## yggM (Uncharacterized protein YggM) in Escherichia coli [P46142]

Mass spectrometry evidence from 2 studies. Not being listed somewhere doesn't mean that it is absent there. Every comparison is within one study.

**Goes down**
nitroxoline-resistant mutant M1 vs wild type, in Escherichia coli ATCC 25922 grown to early stationary phase in Mueller-Hinton broth: 1.8× (n=4)
nitroxoline-resistant mutant M10 vs wild type, in Escherichia coli ATCC 25922 grown to early stationary phase in Mueller-Hinton broth: 1.6× (n=4)
corramycin (0.125x MIC) vs DMSO, in Escherichia coli ATCC 25922 cells grown in LB to early stationary phase: 1.9× (n=4)